== M18 aspartyl aminopeptidase2 (DAP2) in Arabidopsis thaliana ==

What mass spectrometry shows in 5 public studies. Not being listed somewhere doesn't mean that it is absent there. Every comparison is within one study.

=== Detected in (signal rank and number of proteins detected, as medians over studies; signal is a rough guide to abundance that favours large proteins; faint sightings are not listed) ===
leaf  rank 2100 of 3700 (1 study)
seedling  rank 3300 of 6300 (2 studies, 2100 to 4400)
root  rank 3300 of 4800 (1 study)
seed  rank 5100 of 7800 (1 study)